Sus scrofa RNASE9 – Inactive ribonuclease-like protein 9 [A0A287AUN3]

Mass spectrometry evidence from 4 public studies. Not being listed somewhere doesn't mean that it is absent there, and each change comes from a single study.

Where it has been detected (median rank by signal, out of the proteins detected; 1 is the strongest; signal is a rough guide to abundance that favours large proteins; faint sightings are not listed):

* sperm  #380 of 1700 (1 study)
* sperm  #590 of 1500 (2 studies, 410 to 780)

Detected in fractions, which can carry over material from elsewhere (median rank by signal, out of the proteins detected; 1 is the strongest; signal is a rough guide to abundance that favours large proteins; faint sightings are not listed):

* seminal plasma, extracellular vesicles  #140 of 1200 (1 study)